**WDR24, GATOR2 complex protein WDR24 in Gallus gallus [Q5ZMV9]**

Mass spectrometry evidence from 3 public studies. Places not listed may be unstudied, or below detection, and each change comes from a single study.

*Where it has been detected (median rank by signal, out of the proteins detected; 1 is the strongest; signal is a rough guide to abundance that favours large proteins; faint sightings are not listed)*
liver	rank 550 of 5300 (1 study)
DT40 cells	rank 4200 of 6100 (1 study)

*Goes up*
day 6 vs day 1 of chondrogenic culture [chondrogenic micromass cultures from chicken embryonic limb bud chondroprogenitor cells]: 1.9× (n=3)